PUF60 Poly(U)-binding-splicing factor PUF60 in Macaca fascicularis

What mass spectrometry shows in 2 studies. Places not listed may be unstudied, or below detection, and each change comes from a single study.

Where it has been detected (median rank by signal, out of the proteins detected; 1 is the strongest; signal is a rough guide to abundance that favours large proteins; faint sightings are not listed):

cerebral cortex: #1800 of 5300 (1 study)
spinal cord: #2100 of 5200 (1 study)
liver: #2000 of 4300 (1 study)